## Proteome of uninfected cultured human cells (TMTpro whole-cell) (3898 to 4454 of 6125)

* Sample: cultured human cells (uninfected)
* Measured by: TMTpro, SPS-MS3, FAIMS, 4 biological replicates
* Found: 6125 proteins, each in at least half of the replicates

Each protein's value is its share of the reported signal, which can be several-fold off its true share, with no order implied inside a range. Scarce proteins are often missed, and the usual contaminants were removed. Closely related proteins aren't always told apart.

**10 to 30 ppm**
gene	name
ABCB6	ATP-binding cassette sub-family B member 6
ABCC4	ATP-binding cassette sub-family C member 4
ABI1	Abl interactor 1
ABL2	Tyrosine-protein kinase ABL2
ACADS	Short-chain specific acyl-CoA dehydrogenase, mitochondrial
ACADSB	Short/branched chain specific acyl-CoA dehydrogenase, mitochondrial
ACAP2	Arf-GAP with coiled-coil, ANK repeat and PH domain-containing protein 2
ACOT8	Acyl-coenzyme A thioesterase 8
ACTR5	Actin-related protein 5
ADAM15	Disintegrin and metalloproteinase domain-containing protein 15
ADAM17	Disintegrin and metalloproteinase domain-containing protein 17
ADARB2	Double-stranded RNA-specific editase B2
AFDN	Afadin
AGL	Glycogen debranching enzyme
AGO3	Protein argonaute-3
AGPAT5	1-acyl-sn-glycerol-3-phosphate acyltransferase epsilon
AJUBA	LIM domain-containing protein ajuba
AKIRIN2	Akirin-2
AKR7A2	Aflatoxin B1 aldehyde reductase member 2
AKT2	RAC-beta serine/threonine-protein kinase
ALG5	Dolichyl-phosphate beta-glucosyltransferase
ANAPC5	Anaphase-promoting complex subunit 5
ANKRD54	Ankyrin repeat domain-containing protein 54
ANKZF1	tRNA endonuclease ANKZF1
ANO6	Anoctamin-6
ANTXR1	Anthrax toxin receptor 1
AP3M1	AP-3 complex subunit mu-1
APOL2	Apolipoprotein L2
ARAF	Serine/threonine-protein kinase A-Raf
ARF5	ADP-ribosylation factor 5
ARFGAP3	ADP-ribosylation factor GTPase-activating protein 3
ARFIP1	Arfaptin-1
ARHGAP12	Rho GTPase-activating protein 12
ARHGEF40	Rho guanine nucleotide exchange factor 40
ARID4A	AT-rich interactive domain-containing protein 4A
ASCC3	Activating signal cointegrator 1 complex subunit 3
ASF1B	Histone chaperone ASF1B
ATAD2B	ATPase family AAA domain-containing protein 2B
ATP6V0A2	V-type proton ATPase 116 kDa subunit a 2
ATP6V1F	V-type proton ATPase subunit F
ATP9A	Probable phospholipid-transporting ATPase IIA
ATXN1L	Ataxin-1-like
ATXN3	Ataxin-3
BABAM1	BRISC and BRCA1-A complex member 1
BAG1	BAG family molecular chaperone regulator 1
BAG5	BAG family molecular chaperone regulator 5
BCAP29	B-cell receptor-associated protein 29
BCAR1	Breast cancer anti-estrogen resistance protein 1
BCL2L2	Bcl-2-like protein 2
BCL7B	B-cell CLL/lymphoma 7 protein family member B
BECN1	Beclin-1
BNIP3L	BCL2/adenovirus E1B 19 kDa protein-interacting protein 3-like
BRAP	BRCA1-associated protein
BRCA1	Breast cancer type 1 susceptibility protein
BTN2A1/BTN2A2	Butyrophilin subfamily 2 member A1
BZW2	eIF5-mimic protein 1
C1orf52	UPF0690 protein C1orf52
C2CD5	C2 domain-containing protein 5
C7orf25	UPF0415 protein C7orf25
CAMK2G	Calcium/calmodulin-dependent protein kinase type II subunit gamma
CAMKK1	Calcium/calmodulin-dependent protein kinase kinase 1
CAMLG	Guided entry of tail-anchored proteins factor CAMLG
CARD10	Caspase recruitment domain-containing protein 10
CARMIL1	F-actin-uncapping protein LRRC16A
CASKIN2	Caskin-2
CASP3	Caspase-3
CCDC106	Coiled-coil domain-containing protein 106
CCDC71	Coiled-coil domain-containing protein 71
CCDC77	Coiled-coil domain-containing protein 77
CCDC85B	Coiled-coil domain-containing protein 85B
CCDC85C	Coiled-coil domain-containing protein 85C
CCDC88C	Protein Daple
CCDC9	Coiled-coil domain-containing protein 9
CCDC90B	Coiled-coil domain-containing protein 90B, mitochondrial
CCDC97	Coiled-coil domain-containing protein 97
CCNB2	G2/mitotic-specific cyclin-B2
CCS	Copper chaperone for superoxide dismutase
CD151	CD151 antigen
CD99	CD99 antigen
CDC16	Cell division cycle protein 16 homolog
CDC20	Cell division cycle protein 20 homolog
CDC23	Cell division cycle protein 23 homolog
CDC42BPA	Serine/threonine-protein kinase MRCK alpha
CDCA7	Cell division cycle-associated protein 7
CDK9	Cyclin-dependent kinase 9
CENPQ	Centromere protein Q
CEP135	Centrosomal protein of 135 kDa
CEP170B	Centrosomal protein of 170 kDa protein B
CEP290	Centrosomal protein of 290 kDa
CEP57	Centrosomal protein of 57 kDa
CEP78	Centrosomal protein of 78 kDa
CHCHD1	Small ribosomal subunit protein mS37
CHCHD4	Mitochondrial intermembrane space import and assembly protein 40
CHD6	Chromodomain-helicase-DNA-binding protein 6
CHDH	Choline dehydrogenase, mitochondrial
CHML	Rab proteins geranylgeranyltransferase component A 2
CHMP6	Charged multivesicular body protein 6
CHMP7	Charged multivesicular body protein 7
CIAO2A	Cytosolic iron-sulfur assembly component 2A
CIB1	Calcium and integrin-binding protein 1
CKAP2L	Cytoskeleton-associated protein 2-like
CLCN7	H(+)/Cl(-) exchange transporter 7
CMIP	C-Maf-inducing protein
CNOT9	CCR4-NOT transcription complex subunit 9
CNTLN	Centlein
COA5	Cytochrome c oxidase assembly factor 5
COG1	Conserved oligomeric Golgi complex subunit 1
COL2A1	Collagen alpha-1(II) chain
COL5A2	Collagen alpha-2(V) chain
COMMD9	COMM domain-containing protein 9
COPZ1	Coatomer subunit zeta-1
COQ3	Ubiquinone biosynthesis O-methyltransferase, mitochondrial
CPLX1	Complexin-1
CPNE8	Copine-8
CRIPT	Cysteine-rich PDZ-binding protein
CRLF1	Cytokine receptor-like factor 1
CRLF3	Cytokine receptor-like factor 3
CRTC1	CREB-regulated transcription coactivator 1
CSNK1G2/CSNK1G3	Casein kinase I isoform gamma-2
CT83	Kita-kyushu lung cancer antigen 1
CYB5B	Cytochrome b5 type B
CYP20A1	Cytochrome P450 20A1
D2HGDH	D-2-hydroxyglutarate dehydrogenase, mitochondrial
DDAH1	N(G),N(G)-dimethylarginine dimethylaminohydrolase 1
DDHD1	Phospholipase DDHD1
DDRGK1	DDRGK domain-containing protein 1
DEGS1	Sphingolipid delta(4)-desaturase DES1
DHTKD1	2-oxoadipate dehydrogenase complex component E1
DHX35	Probable ATP-dependent RNA helicase DHX35
DIXDC1	Dixin
DNLZ	DNL-type zinc finger protein
DSCC1	Sister chromatid cohesion protein DCC1
DVL1/DVL1P1	Segment polarity protein dishevelled homolog DVL-1
E2F4	Transcription factor E2F4
EEF2K	Eukaryotic elongation factor 2 kinase
EFNB1	Ephrin-B1
EGLN1	Egl nine homolog 1
EIF1AD	Probable RNA-binding protein EIF1AD
EIF2B5	Translation initiation factor eIF2B subunit epsilon
EIF4A2	Eukaryotic initiation factor 4A-II
EIF4E2	Eukaryotic translation initiation factor 4E type 2
ELF1	ETS-related transcription factor Elf-1
ELMO1	Engulfment and cell motility protein 1
EMC3	ER membrane protein complex subunit 3
ENTR1	Endosome-associated-trafficking regulator 1
EOGT	EGF domain-specific O-linked N-acetylglucosamine transferase
EPB41L3	Band 4.1-like protein 3
EPHX1	Epoxide hydrolase 1
EPS15	Epidermal growth factor receptor substrate 15
ERBB2	Receptor tyrosine-protein kinase erbB-2
ERGIC1	Endoplasmic reticulum-Golgi intermediate compartment protein 1
ESPL1	Separin
EVPL	Envoplakin
EXOC5	Exocyst complex component 5
FAM111B	Serine protease FAM111B
FAM120B	Constitutive coactivator of peroxisome proliferator-activated receptor gamma
FAM193A	Protein FAM193A
FAM234A	Protein FAM234A
FANCD2	Fanconi anemia group D2 protein
FASTKD2	FAST kinase domain-containing protein 2, mitochondrial
FBLL1	RNA 2'-O-methyltransferase FBLL1
FBN2	Fibrillin-2
FBXL6	F-box/LRR-repeat protein 6
FBXO4	F-box only protein 4
FCF1	rRNA-processing protein FCF1 homolog
FEM1C/FEM1A	Protein fem-1 homolog C
FGFRL1	Fibroblast growth factor receptor-like 1
FIBP	Acidic fibroblast growth factor intracellular-binding protein
FIGNL1	Fidgetin-like protein 1
FOS	Protein c-Fos
FOSL2	Fos-related antigen 2
FOXC2	Forkhead box protein C2
FOXP4	Forkhead box protein P4
FUCA1	Tissue alpha-L-fucosidase
GAA	Lysosomal alpha-glucosidase
GALK1	Galactokinase
GALNS	N-acetylgalactosamine-6-sulfatase
GBF1	Golgi-specific brefeldin A-resistance guanine nucleotide exchange factor 1
GBP1	Guanylate-binding protein 1
GFER	FAD-linked sulfhydryl oxidase ALR
GGA2	ADP-ribosylation factor-binding protein GGA2
GLIPR1	Glioma pathogenesis-related protein 1
GMEB1	Glucocorticoid modulatory element-binding protein 1
GMNN	Geminin
GMPPA	Mannose-1-phosphate guanylyltransferase regulatory subunit alpha
GMPR2	GMP reductase 2
GNAI1	Guanine nucleotide-binding protein G(i) subunit alpha-1
GNPNAT1	Glucosamine 6-phosphate N-acetyltransferase
GPAT4	Glycerol-3-phosphate acyltransferase 4
GPD1L	Glycerol-3-phosphate dehydrogenase 1-like protein
GPHN	Gephyrin
GPRIN1	G protein-regulated inducer of neurite outgrowth 1
GPSM1	G-protein-signaling modulator 1
GPSM2	G-protein-signaling modulator 2
GTF2H5	General transcription factor IIH subunit 5
GTPBP8	GTP-binding protein 8
GTSE1	G2 and S phase-expressed protein 1
GULP1	PTB domain-containing engulfment adapter protein 1
H1-0	Histone H1.0
HAUS1	HAUS augmin-like complex subunit 1
HAUS3	HAUS augmin-like complex subunit 3
HAUS4	HAUS augmin-like complex subunit 4
HDAC1	Histone deacetylase 1
HDAC7	Histone deacetylase 7
HDDC2	5'-deoxynucleotidase HDDC2
HIVEP1	Zinc finger protein 40
HMGN3	High mobility group nucleosome-binding domain-containing protein 3
HPCAL1/HPCA	Hippocalcin-like protein 1
HS2ST1	Heparan sulfate 2-O-sulfotransferase 1
HSBP1	Heat shock factor-binding protein 1
IFI16	Gamma-interferon-inducible protein 16
IGFBP4	Insulin-like growth factor-binding protein 4
IKBKG	NF-kappa-B essential modulator
IL18	Interleukin-18
INO80	Chromatin-remodeling ATPase INO80
INO80C	INO80 complex subunit C
INO80D	INO80 complex subunit D
INTS5	Integrator complex subunit 5
INTS8	Integrator complex subunit 8
ITGA6	Integrin alpha-6
ITPKA	Inositol-trisphosphate 3-kinase A
KANSL2	KAT8 regulatory NSL complex subunit 2
KANSL3	KAT8 regulatory NSL complex subunit 3
KAT5	Histone acetyltransferase KAT5
KCTD18	BTB/POZ domain-containing protein KCTD18
KDM2B	Lysine-specific demethylase 2B
KIF13A	Kinesin-like protein KIF13A
KIF18A	Kinesin-like protein KIF18A
KIF26B	Kinesin-like protein KIF26B
KIFBP	KIF-binding protein
KLHL7	Kelch-like protein 7
KNSTRN	Small kinetochore-associated protein
KRAS	GTPase KRas
KRIT1	Krev interaction trapped protein 1
KTI12	Protein KTI12 homolog
LAMP2	Lysosome-associated membrane glycoprotein 2
LANCL2	LanC-like protein 2
LATS1	Serine/threonine-protein kinase LATS1
LCLAT1	Lysocardiolipin acyltransferase 1
LDB1	LIM domain-binding protein 1
LENG9	Leukocyte receptor cluster member 9
LLGL1	Lethal(2) giant larvae protein homolog 1
LRBA	Lipopolysaccharide-responsive and beige-like anchor protein
LRCH3	DISP complex protein LRCH3
LRCH4	Leucine-rich repeat and calponin homology domain-containing protein 4
LRIF1	Ligand-dependent nuclear receptor-interacting factor 1
LRRC8A	Volume-regulated anion channel subunit LRRC8A
LSM3	U6 snRNA-associated Sm-like protein LSm3
LSR	Lipolysis-stimulated lipoprotein receptor
LYN/HCK	Tyrosine-protein kinase Lyn
MAFG	Transcription factor MafG
MAGT1	Dolichyl-diphosphooligosaccharide--protein glycosyltransferase subunit MAGT1
MAML1	Mastermind-like protein 1
MAN2B2	Epididymis-specific alpha-mannosidase
MAP2K6	Dual specificity mitogen-activated protein kinase kinase 6
MAP4K4	Mitogen-activated protein kinase kinase kinase kinase 4
MAP7D1	MAP7 domain-containing protein 1
MAPKAPK2	MAP kinase-activated protein kinase 2
MAPKAPK3	MAP kinase-activated protein kinase 3
MBLAC2	Acyl-coenzyme A thioesterase MBLAC2
MCRIP1	Mapk-regulated corepressor-interacting protein 1
MED16	Mediator of RNA polymerase II transcription subunit 16
MED19	Mediator of RNA polymerase II transcription subunit 19
METTL1	tRNA (guanine-N(7)-)-methyltransferase
METTL2B/METTL2A	tRNA N(3)-cytidine methyltransferase METTL2B
METTL8	tRNA N(3)-cytidine methyltransferase METTL8, mitochondrial
MFGE8	Lactadherin
MGST1	Microsomal glutathione S-transferase 1
MKRN2	E3 ubiquitin-protein ligase makorin-2
MLF2	Myeloid leukemia factor 2
MLH1	DNA mismatch repair protein Mlh1
MLLT10	Protein AF-10
MLST8	Target of rapamycin complex subunit LST8
MMP24OS	Protein MMP24OS
MND1	Meiotic nuclear division protein 1 homolog
MRPL49	Large ribosomal subunit protein mL49
MRPL54	Large ribosomal subunit protein mL54
MRPS10	Small ribosomal subunit protein uS10m
MRTFA	Myocardin-related transcription factor A
MSH3	DNA mismatch repair protein Msh3
MSI2	RNA-binding protein Musashi homolog 2
MSTO1	Protein misato homolog 1
MTA3	Metastasis-associated protein MTA3
MTCH1	Mitochondrial carrier homolog 1
MTFMT	Methionyl-tRNA formyltransferase, mitochondrial
MTFR1L	Mitochondrial fission regulator 1-like
MTIF3	Translation initiation factor IF-3, mitochondrial
MTMR3	Phosphatidylinositol-3,5-bisphosphate 3-phosphatase MTMR3
MTMR6	Phosphatidylinositol-3,5-bisphosphate 3-phosphatase MTMR6
MTUS1	Microtubule-associated tumor suppressor 1
MUS81	Structure-specific endonuclease subunit MUS81
MVK	Mevalonate kinase
MXRA7	Matrix-remodeling-associated protein 7
MYC	Myc proto-oncogene protein
MYO19	Unconventional myosin-XIX
NAA35	N-alpha-acetyltransferase 35, NatC auxiliary subunit
NAB2	NGFI-A-binding protein 2
NCDN	Neurochondrin
NCEH1	Neutral cholesterol ester hydrolase 1
NCK2	Cytoplasmic protein NCK2
NDE1	Nuclear distribution protein nudE homolog 1
NDUFA11	NADH dehydrogenase [ubiquinone] 1 alpha subcomplex subunit 11
NDUFAF1	Complex I intermediate-associated protein 30, mitochondrial
NDUFAF5	Arginine-hydroxylase NDUFAF5, mitochondrial
NFKBIE	NF-kappa-B inhibitor epsilon
NFKBIL1	NF-kappa-B inhibitor-like protein 1
NFX1	Transcriptional repressor NF-X1
NHLRC2	NHL repeat-containing protein 2
NIBAN1	Protein Niban 1
NKX2-5	Homeobox protein Nkx-2.5
NMD3	60S ribosomal export protein NMD3
NME3	Nucleoside diphosphate kinase 3
NME7	Nucleoside diphosphate kinase homolog 7
NMRAL1	NmrA-like family domain-containing protein 1
NOS1AP	Carboxyl-terminal PDZ ligand of neuronal nitric oxide synthase protein
NR3C1	Glucocorticoid receptor
NSMCE1	Non-structural maintenance of chromosomes element 1 homolog
NT5E	5'-nucleotidase
NUBP1	Cytosolic Fe-S cluster assembly factor NUBP1
NUBP2	Cytosolic Fe-S cluster assembly factor NUBP2
NUDCD3	NudC domain-containing protein 3
NUDT2	Bis(5'-nucleosyl)-tetraphosphatase [asymmetrical]
NUDT4/NUDT4B/NUDT11/…	Diphosphoinositol polyphosphate phosphohydrolase 2
NUDT8	Mitochondrial coenzyme A diphosphatase NUDT8
NUP160	Nuclear pore complex protein Nup160
OCIAD2	OCIA domain-containing protein 2
ORC6	Origin recognition complex subunit 6
OTUD7B	OTU domain-containing protein 7B
PAFAH1B2	Platelet-activating factor acetylhydrolase IB subunit alpha2
PAGR1	PAXIP1-associated glutamate-rich protein 1
PAK1	Serine/threonine-protein kinase PAK 1
PATL1	Protein PAT1 homolog 1
PATZ1	POZ-, AT hook-, and zinc finger-containing protein 1
PAXIP1	PAX-interacting protein 1
PCGF1	Polycomb group RING finger protein 1
PCGF6	Polycomb group RING finger protein 6
PCYT2	Ethanolamine-phosphate cytidylyltransferase
PDCL	Phosducin-like protein
PDE4D	3',5'-cyclic-AMP phosphodiesterase 4D
PDXP	Chronophin
PDZD8	PDZ domain-containing protein 8
PEA15	Astrocytic phosphoprotein PEA-15
PET117	Protein PET117 homolog, mitochondrial
PEX3	Peroxisomal biogenesis factor 3
PFKFB2	6-phosphofructo-2-kinase/fructose-2,6-bisphosphatase 2
PHF8	Histone lysine demethylase PHF8
PI4K2A	Phosphatidylinositol 4-kinase type 2-alpha
PIGS	GPI-anchor transamidase component PIGS
PIH1D1	PIH1 domain-containing protein 1
PIK3C3	Phosphatidylinositol 3-kinase catalytic subunit type 3
PIK3R2	Phosphatidylinositol 3-kinase regulatory subunit beta
PIP4K2A	Phosphatidylinositol 5-phosphate 4-kinase type-2 alpha
PITPNA	Phosphatidylinositol transfer protein alpha isoform
PKN1	Serine/threonine-protein kinase N1
PMF1	Polyamine-modulated factor 1
PNKD	Probable thioesterase PNKD
PNPO	Pyridoxine-5'-phosphate oxidase
POGLUT3	Protein O-glucosyltransferase 3
POLE2	DNA polymerase epsilon subunit 2
POLR1H	DNA-directed RNA polymerase I subunit RPA12
POLR2J/POLR2J2/POLR2J3	DNA-directed RNA polymerase II subunit RPB11-a
POLR3D	DNA-directed RNA polymerase III subunit RPC4
POLR3F	DNA-directed RNA polymerase III subunit RPC6
PON2	Serum paraoxonase/arylesterase 2
POP4	Ribonuclease P protein subunit p29
PPDPF	Pancreatic progenitor cell differentiation and proliferation factor
PPM1B	Protein phosphatase 1B
PPOX	Protoporphyrinogen oxidase
PPP1CC	Serine/threonine-protein phosphatase PP1-gamma catalytic subunit
PPP1R9A	Neurabin-1
PPP4R1	Serine/threonine-protein phosphatase 4 regulatory subunit 1
PPP6R1	Serine/threonine-protein phosphatase 6 regulatory subunit 1
PRELID1	PRELI domain-containing protein 1, mitochondrial
PRKCD	Protein kinase C delta type
PRR11	Proline-rich protein 11
PSMC3IP	Homologous-pairing protein 2 homolog
PSME4	Proteasome activator complex subunit 4
PSMF1	Proteasome inhibitor PI31 subunit
PSMG1	Proteasome assembly chaperone 1
PSPH	Phosphoserine phosphatase
PTPA	Serine/threonine-protein phosphatase 2A activator
PTPMT1	Phosphatidylglycerophosphatase and protein-tyrosine phosphatase 1
PTPN12	Tyrosine-protein phosphatase non-receptor type 12
PTPRS	Receptor-type tyrosine-protein phosphatase S
PTRHD1	Putative peptidyl-tRNA hydrolase PTRHD1
PTTG1IP	Pituitary tumor-transforming gene 1 protein-interacting protein
PUS7L	Pseudouridylate synthase PUS7L
PUSL1	tRNA pseudouridine synthase-like 1
R3HCC1	R3H and coiled-coil domain-containing protein 1
RAB23	Ras-related protein Rab-23
RAB27A	Ras-related protein Rab-27A
RABEP2	Rab GTPase-binding effector protein 2
RABEPK	Rab9 effector protein with kelch motifs
RABL6	Rab-like protein 6
RANBP6	Ran-binding protein 6
RAPGEF6	Rap guanine nucleotide exchange factor 6
RBFA	Putative ribosome-binding factor A, mitochondrial
RBMS1	RNA-binding motif, single-stranded-interacting protein 1
RBX1	E3 ubiquitin-protein ligase RBX1
RELB	Transcription factor RelB
RELCH	RAB11-binding protein RELCH
RGS19	Regulator of G-protein signaling 19
RHBDD3	Rhomboid domain-containing protein 3
RILPL1	RILP-like protein 1
RIMOC1	RAB7A-interacting MON1-CCZ1 complex subunit 1
RIOK2	Serine/threonine-protein kinase RIO2
RIOK3	Serine/threonine-protein kinase RIO3
RIPK1	Receptor-interacting serine/threonine-protein kinase 1
RNF149	E3 ubiquitin-protein ligase RNF149
RNF17	RING finger protein 17
RNF2	E3 ubiquitin-protein ligase RING2
RNF25	E3 ubiquitin-protein ligase RNF25
RNGTT	mRNA-capping enzyme
RP9	Retinitis pigmentosa 9 protein
RPAP2	Putative RNA polymerase II subunit B1 CTD phosphatase RPAP2
RPIA	Ribose-5-phosphate isomerase
RPL36AL	Ribosomal protein eL42-like
RPS6KA4	Ribosomal protein S6 kinase alpha-4
RPTOR	Regulatory-associated protein of mTOR
RSAD1	Radical S-adenosyl methionine domain-containing protein 1, mitochondrial
RTCA	RNA 3'-terminal phosphate cyclase
RWDD1	RWD domain-containing protein 1
SAMD4B	Protein Smaug homolog 2
SCAF4	SR-related and CTD-associated factor 4
SCARA3	Scavenger receptor class A member 3
SCARB2	Lysosome membrane protein 2
SDC4	Syndecan-4
SEC24D	Protein transport protein Sec24D
SELENOH	Selenoprotein H
SELENOS	Selenoprotein S
SEZ6L2	Seizure 6-like protein 2
SGMS1	Phosphatidylcholine:ceramide cholinephosphotransferase 1
SGO1	Shugoshin 1
SGPL1	Sphingosine-1-phosphate lyase 1
SH3BGRL	Adapter SH3BGRL
SH3BP5	SH3 domain-binding protein 5
SHPRH	E3 ubiquitin-protein ligase SHPRH
SIAE	Sialate O-acetylesterase
SIKE1	Suppressor of IKBKE 1
SIN3B	Paired amphipathic helix protein Sin3b
SINHCAF	SIN3-HDAC complex-associated factor
SIRT5	NAD-dependent protein deacylase sirtuin-5, mitochondrial
SKIC2	Superkiller complex protein 2
SKP2	S-phase kinase-associated protein 2
SLC26A2	Sulfate transporter
SLC35E1	Solute carrier family 35 member E1
SLC4A7	Anion exchange protein
SMAP	Small acidic protein
SMG9	Nonsense-mediated mRNA decay factor SMG9
SNAP23	Synaptosomal-associated protein 23
SNX17	Sorting nexin-17
SNX18	Sorting nexin-18
SNX9	Sorting nexin-9
SPG21	Maspardin
SPICE1	Spindle and centriole-associated protein 1
SREK1IP1	Protein SREK1IP1
SRGAP2/SRGAP2C	SLIT-ROBO Rho GTPase-activating protein 2
SSX2IP	Afadin- and alpha-actinin-binding protein
STAMBP	STAM-binding protein
STARD7	StAR-related lipid transfer protein 7, mitochondrial
STARD9	StAR-related lipid transfer protein 9
STAT6	Signal transducer and activator of transcription 6
STBD1	Starch-binding domain-containing protein 1
STX16	Syntaxin-16
STX17	Syntaxin-17
STX6	Syntaxin-6
SVIP	Small VCP/p97-interacting protein
TAF3	Transcription initiation factor TFIID subunit 3
TAF5	Transcription initiation factor TFIID subunit 5
TAP2	Antigen peptide transporter 2
TATDN3	Deoxyribonuclease TATDN3
TBC1D5	TBC1 domain family member 5
TBP/TBPL2	TATA-box-binding protein
TBX3	T-box transcription factor TBX3
TEFM	Transcription elongation factor, mitochondrial
TEX2	Testis-expressed protein 2
TFDP1	Transcription factor Dp-1
TFPI	Tissue factor pathway inhibitor
TFPT	TCF3 fusion partner
TGFB1I1	Transforming growth factor beta-1-induced transcript 1 protein
THAP11	THAP domain-containing protein 11
THAP12	52 kDa repressor of the inhibitor of the protein kinase
TJAP1	Tight junction-associated protein 1
TKFC	Triokinase/FMN cyclase
TLN2	Talin-2
TLX3	T-cell leukemia homeobox protein 3
TMCC1	Transmembrane and coiled-coil domains protein 1
TMEM109	Voltage-gated monoatomic cation channel TMEM109
TMEM214	Transmembrane protein 214
TMEM30A	Cell cycle control protein 50A
TMEM33	Transmembrane protein 33
TMX2	Thioredoxin-related transmembrane protein 2
TNFRSF12A	Tumor necrosis factor receptor superfamily member 12A
TNRC6B	Trinucleotide repeat-containing gene 6B protein
TNS3	Tensin-3
TOPORS	E3 ubiquitin-protein ligase Topors
TP53BP2	Apoptosis-stimulating of p53 protein 2
TRAF4	TNF receptor-associated factor 4
TRAPPC3	Trafficking protein particle complex subunit 3
TRIM41	E3 ubiquitin-protein ligase TRIM41
TRMT2A	tRNA (uracil-5-)-methyltransferase homolog A
TSC2	Tuberin
TSR3	18S rRNA aminocarboxypropyltransferase
TSSC4	U5 small nuclear ribonucleoprotein TSSC4
TTC17	Tetratricopeptide repeat protein 17
TTYH3	Protein tweety homolog 3
TUFT1	Tuftelin
TWF2	Twinfilin-2
TXNDC15	Thioredoxin domain-containing protein 15
TYK2	Non-receptor tyrosine-protein kinase TYK2
UBA5	Ubiquitin-like modifier-activating enzyme 5
UBAC1	Ubiquitin-associated domain-containing protein 1
UBE2A	Ubiquitin-conjugating enzyme E2 A
UBE4A	Ubiquitin conjugation factor E4 A
UBFD1	Ubiquitin domain-containing protein UBFD1
UBXN6	UBX domain-containing protein 6
UGGT2	UDP-glucose:glycoprotein glucosyltransferase 2
UHRF2	E3 ubiquitin-protein ligase UHRF2
UPP1	Uridine phosphorylase 1
URB2	Unhealthy ribosome biogenesis protein 2 homolog
USE1	Vesicle transport protein USE1
USP47	Ubiquitin carboxyl-terminal hydrolase 47
UTP23	rRNA-processing protein UTP23 homolog
VARS2	Valine--tRNA ligase, mitochondrial
VAV2	Guanine nucleotide exchange factor VAV2
VPS13C	Intermembrane lipid transfer protein VPS13C
VPS33A	Vacuolar protein sorting-associated protein 33A
VPS37C	Vacuolar protein sorting-associated protein 37C
VPS41	Vacuolar protein sorting-associated protein 41 homolog
VPS51	Vacuolar protein sorting-associated protein 51 homolog
VPS52	Vacuolar protein sorting-associated protein 52 homolog
VRK2	Serine/threonine-protein kinase VRK2
WASHC5	WASH complex subunit 5
WDR89	WD repeat-containing protein 89
XPOT	Exportin-T
YBEY	Endoribonuclease YbeY
YY1	Transcriptional repressor protein YY1
ZBTB1	Zinc finger and BTB domain-containing protein 1
ZBTB21	Zinc finger and BTB domain-containing protein 21
ZBTB7A	Zinc finger and BTB domain-containing protein 7A
ZBTB7B	Zinc finger and BTB domain-containing protein 7B
ZC3H8	Zinc finger CCCH domain-containing protein 8
ZDBF2	DBF4-type zinc finger-containing protein 2
ZFHX3	Zinc finger homeobox protein 3
ZFYVE16	Zinc finger FYVE domain-containing protein 16
ZHX1	Zinc fingers and homeoboxes protein 1
ZIC2	Zinc finger protein ZIC 2
ZMPSTE24	CAAX prenyl protease 1 homolog
ZNF3	Zinc finger protein 3
ZNF320/ZNF813/ZNF28/…	Zinc finger protein 320
ZNF346	Zinc finger protein 346
ZNF451	E3 SUMO-protein ligase ZNF451
ZNF629	Zinc finger protein 629
ZNF800	Zinc finger protein 800
ZNFX1	NFX1-type zinc finger-containing protein 1
ZNHIT3	Zinc finger HIT domain-containing protein 3
ZZZ3	ZZ-type zinc finger-containing protein 3